# Rattus norvegicus Formin-like 2 (Fmnl2) [A0A0G2K132]

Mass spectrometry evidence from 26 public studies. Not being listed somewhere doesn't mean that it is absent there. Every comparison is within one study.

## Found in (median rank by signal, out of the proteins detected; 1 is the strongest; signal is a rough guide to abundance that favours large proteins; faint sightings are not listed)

trigeminal ganglion — #600 of 4800 (1 study)
frontal cortex — #820 of 6700 (1 study)
cerebellar white matter — #840 of 4900 (1 study)
oligodendrocyte precursor cells — #780 of 3400 (1 study)
glomerulus — #1100 of 6200 (1 study)
spinal cord — #1200 of 6700 (2 studies, 790 to 1600)
kidney tubules — #1500 of 5900 (1 study)
medial prefrontal cortex — #1400 of 4500 (1 study)
neocortex — #1300 of 3300 (1 study)
hippocampus — #1500 of 4400 (7 studies, 1200 to 3300)
neurointermediate lobe of pituitary — #2400 of 7400 (2 studies, 2100 to 2700)
NR8383 cells — #2200 of 6000 (1 study)
cortical neurons — #2100 of 4700 (1 study)
cerebellum molecular layer — #2300 of 5100 (1 study)
brain — #2600 of 6100 (2 studies)
nucleus accumbens — #2900 of 5900 (2 studies, 1700 to 4000)
cerebral cortex — #2500 of 3900 (1 study)
bone marrow mesenchymal stromal cells — #4400 of 7300 (1 study)
heart primordium — #4500 of 7200 (1 study)
kidney — #4700 of 7600 (2 studies, 4100 to 5300)

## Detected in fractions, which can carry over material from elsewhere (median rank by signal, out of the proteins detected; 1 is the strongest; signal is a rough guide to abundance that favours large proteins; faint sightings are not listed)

frontal cortex, synaptosomes — #700 of 6700 (1 study)
hippocampus, synaptoneurosomes — #900 of 3800 (1 study)

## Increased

NHE6 knockout vs wild type, in hippocampus of young (1.5-month-old) male rats: 1.3× (n=7)
6 days of differentiation vs undifferentiated, in primary oligodendrocyte precursor cells from neonatal rat cortex, differentiated in culture: 2.3× (n=2)